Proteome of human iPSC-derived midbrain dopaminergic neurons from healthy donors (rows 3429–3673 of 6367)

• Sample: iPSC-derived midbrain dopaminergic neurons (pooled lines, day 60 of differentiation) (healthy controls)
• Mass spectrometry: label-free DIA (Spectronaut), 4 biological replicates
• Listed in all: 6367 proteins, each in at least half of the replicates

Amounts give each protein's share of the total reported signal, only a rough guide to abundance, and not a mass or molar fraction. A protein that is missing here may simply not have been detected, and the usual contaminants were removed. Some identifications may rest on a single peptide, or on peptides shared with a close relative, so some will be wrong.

| gene | abundance (ppm) |
| --- | --- |
| PRKAB1 | 31 |
| RCAN1 | 31 |
| HMGA1 | 31 |
| EPS15 | 31 |
| METAP2 | 31 |
| TSPAN13 | 31 |
| CAMLG | 31 |
| VAMP3 | 31 |
| SNTB2 | 31 |
| MOV10 | 31 |
| SYNRG | 31 |
| FXR2 | 31 |
| MCCC1 | 31 |
| PGAM5 | 31 |
| CCN2 | 31 |
| DNAJB4 | 31 |
| CNN1 | 31 |
| EMC8 | 31 |
| TPMT | 31 |
| LYNX1 | 31 |
| TBC1D23 | 31 |
| FLRT2 | 31 |
| FUT8 | 31 |
| GAK | 31 |
| NUP160 | 31 |
| GUCY1B1 | 31 |
| KCTD16 | 31 |
| STMN4 | 31 |
| EIF5B | 31 |
| STX18 | 31 |
| TATDN1 | 31 |
| PACC1 | 31 |
| POLB | 31 |
| MOSPD2 | 31 |
| NDUFA7 | 31 |
| PODXL | 31 |
| DNAJC2 | 31 |
| GMPPA | 31 |
| SIRT5 | 31 |
| ARIH1 | 31 |
| SUMO3 | 30 |
| OXA1L | 30 |
| GALK2 | 30 |
| MRPS25 | 30 |
| CAMSAP2 | 30 |
| BAG5 | 30 |
| METAP1 | 30 |
| RAP2C | 30 |
| B4GALT1 | 30 |
| SNF8 | 30 |
| HMBS | 30 |
| USP24 | 30 |
| MXRA8 | 30 |
| EIF4EBP1 | 30 |
| UBXN7 | 30 |
| SLC30A9 | 30 |
| RABGAP1L | 30 |
| MAP4K5 | 30 |
| POGZ | 30 |
| RPRD2 | 30 |
| MYADM | 30 |
| YTHDF3 | 30 |
| IWS1 | 30 |
| PIK3C2A | 30 |
| GDE1 | 30 |
| RSPRY1 | 30 |
| MTMR2 | 30 |
| IGF1R | 30 |
| GPR50 | 30 |
| SLC7A14 | 30 |
| YIF1B | 30 |
| NUP85 | 30 |
| CD36 | 30 |
| SMCHD1 | 30 |
| LPAR1 | 30 |
| SPART | 30 |
| LRFN5 | 30 |
| MRPS6 | 30 |
| MAP2K6 | 30 |
| PIR | 30 |
| GGA1 | 30 |
| NMNAT1 | 30 |
| VAMP4 | 30 |
| PPFIBP1 | 30 |
| SCAMP2 | 30 |
| PTK2 | 30 |
| EEFSEC | 30 |
| HLA-B | 30 |
| IPO4 | 30 |
| RRAGC | 30 |
| RFC4 | 30 |
| TTC9C | 30 |
| YIPF3 | 29 |
| XRN2 | 29 |
| VPS33A | 29 |
| ANTXR1 | 29 |
| TMEM59L | 29 |
| YES1 | 29 |
| GSTT2/GSTT2B | 29 |
| QTRT2 | 29 |
| CPS1 | 29 |
| CYBC1 | 29 |
| TSC22D3 | 29 |
| SVBP | 29 |
| UQCC1 | 29 |
| SRSF4 | 29 |
| WDR12 | 29 |
| L2HGDH | 29 |
| PIP4P2 | 29 |
| EVI5L | 29 |
| AARS2 | 29 |
| NFS1 | 29 |
| USP10 | 29 |
| RIOK3 | 29 |
| LIN28A | 29 |
| MRPL24 | 29 |
| RNF20 | 29 |
| CLCN7 | 29 |
| EFNB2 | 29 |
| BAG3 | 29 |
| MACROH2A2 | 29 |
| IRF2BP2 | 29 |
| GABRB3 | 29 |
| ASIC1 | 29 |
| FUNDC1 | 29 |
| CLVS2 | 29 |
| HS1BP3 | 29 |
| UMPS | 29 |
| DIS3 | 29 |
| FADS1 | 29 |
| GOLGA5 | 29 |
| TMX2 | 29 |
| EIF3C | 29 |
| OPCML | 29 |
| GPR89A/GPR89B | 29 |
| PALS2 | 29 |
| GOLGA7 | 29 |
| DOCK1 | 29 |
| FAM114A2 | 29 |
| MYO6 | 29 |
| GPRIN3 | 29 |
| MTRES1 | 29 |
| ETFDH | 29 |
| NTMT1 | 29 |
| ASH2L | 29 |
| HSD17B7 | 29 |
| COG4 | 29 |
| MME | 29 |
| NUP153 | 29 |
| RPL29 | 29 |
| MYCBP2 | 29 |
| EIF1 | 29 |
| PIGU | 29 |
| TGOLN2 | 28 |
| WNK1 | 28 |
| STRN | 28 |
| CCDC93 | 28 |
| MRPL4 | 28 |
| SERF2 | 28 |
| SLC37A3 | 28 |
| HBS1L | 28 |
| TRAPPC5 | 28 |
| NEU1 | 28 |
| VPS41 | 28 |
| NT5DC3 | 28 |
| ARHGEF18 | 28 |
| GNPNAT1 | 28 |
| POLDIP3 | 28 |
| MRPL28 | 28 |
| MRPS9 | 28 |
| NELFB | 28 |
| SF3B5 | 28 |
| AGAP3 | 28 |
| GRIA4 | 28 |
| GPC1 | 28 |
| NSG1 | 28 |
| FAT4 | 28 |
| RAB27B | 28 |
| TMEM87A | 28 |
| RRAS2 | 28 |
| LPGAT1 | 28 |
| MCM6 | 28 |
| KANK2 | 28 |
| SYTL5 | 28 |
| DDX19B | 28 |
| CYSTM1 | 28 |
| BNIP1 | 28 |
| SUPT5H | 28 |
| YTHDF2 | 28 |
| TUSC2 | 28 |
| GEMIN5 | 28 |
| RIPK1 | 28 |
| THOC3 | 28 |
| TDRKH | 28 |
| SPTLC2 | 28 |
| WDR13 | 28 |
| NUP50 | 28 |
| MAPK14 | 28 |
| CLPX | 28 |
| DIS3L2 | 28 |
| VLDLR | 28 |
| PPP1R9A | 28 |
| ARMCX2 | 28 |
| HECTD1 | 28 |
| SGCE | 28 |
| STRN4 | 28 |
| CHCHD6 | 28 |
| C2CD4C | 28 |
| DGUOK | 28 |
| TMEM245 | 28 |
| HSD17B8 | 28 |
| ZC3HAV1 | 28 |
| GCA | 28 |
| GGA3 | 28 |
| NT5C | 28 |
| CD320 | 28 |
| ATG7 | 28 |
| Mgu | 28 |
| TOMM34 | 28 |
| SRP19 | 28 |
| UNC119 | 28 |
| PRPF3 | 28 |
| BCR | 28 |
| NARS2 | 28 |
| ADA | 28 |
| CHMP3 | 28 |
| CSTF2T | 28 |
| NUP37 | 28 |
| MSI1 | 27 |
| FMNL2 | 27 |
| CNTFR | 27 |
| FAM98A | 27 |
| ABCF3 | 27 |
| TOMM6 | 27 |
| TRIM36 | 27 |
| HSPBP1 | 27 |
| CHML | 27 |
| TOMM22 | 27 |
| GID8 | 27 |
| PCLO | 27 |
| ZC3H15 | 27 |
| WRNIP1 | 27 |
| SSRP1 | 27 |
| USP8 | 27 |
| RAVER1 | 27 |